## HACL1 (2-hydroxyacyl-CoA lyase) in Felis catus

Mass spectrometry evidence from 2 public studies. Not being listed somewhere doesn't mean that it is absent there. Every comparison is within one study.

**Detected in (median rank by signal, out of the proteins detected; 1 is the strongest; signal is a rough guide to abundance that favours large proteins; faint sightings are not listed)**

- renal cortex [#440 of 2600 (1 study)]
- oocytes [#660 of 3200 (1 study)]
- renal medulla [#620 of 2400 (1 study)]